Gallus gallus SUCLG2, Succinate--CoA ligase [Q5ZL37]

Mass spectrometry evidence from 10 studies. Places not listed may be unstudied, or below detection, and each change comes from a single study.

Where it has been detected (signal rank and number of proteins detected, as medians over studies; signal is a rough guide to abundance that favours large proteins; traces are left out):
* liver  rank 410 of 3300 (2 studies, 200 to 610)
* chondrogenic micromass culture  rank 1100 of 5900 (1 study)
* midbrain  rank 1100 of 5800 (1 study)
* DT40 cells  rank 1100 of 5100 (2 studies, 660 to 1500)
* bursa of Fabricius (Gallus gallus with Reticuloendotheliosis virus)  rank 1500 of 5600 (1 study)
* skeletal muscle  rank 690 of 1000 (1 study)
* breast muscle  rank 840 of 1300 (1 study)
* brain  rank 3400 of 6300 (1 study)

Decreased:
* chondrogenic micromass cultures from chicken embryonic limb bud chondroprogenitor cells; day 15 vs day 1 of chondrogenic culture: 1.9× (n=3)
* chondrogenic micromass cultures from chicken embryonic limb bud chondroprogenitor cells; day 6 vs day 1 of chondrogenic culture: 2.3× (n=3)

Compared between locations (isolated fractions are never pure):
* Gallus gallus embryo cells; migrasomes (trypsin) vs cell body: 2.5× higher (n=2)